**Trypanosoma cruzi Putative paraflagellar rod component (C4B63_1g39)**

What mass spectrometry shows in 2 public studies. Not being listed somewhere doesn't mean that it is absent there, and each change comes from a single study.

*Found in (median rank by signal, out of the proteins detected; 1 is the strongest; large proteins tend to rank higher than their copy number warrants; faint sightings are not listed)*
- cultured cells [no. 230 of 3200 (1 study)]
- cultured cells (Trypanosoma cruzi with Rattus norvegicus) [no. 280 of 3100 (1 study)]
- trypomastigotes [no. 320 of 2300 (1 study)]

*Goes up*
- metacyclic trypomastigotes vs epimastigotes [Trypanosoma cruzi Sylvio X10 metacyclic trypomastigotes purified from culture vs Trypanosoma cruzi Sylvio X10 epimastigotes from axenic culture]: 3.3-fold (n=4)
- cell-derived trypomastigotes vs epimastigotes [Trypanosoma cruzi Sylvio X10 cell culture-derived trypomastigotes from infected H9-C2 cardiomyocyte cultures vs Trypanosoma cruzi Sylvio X10 epimastigotes from axenic culture]: 2.8-fold (n=4)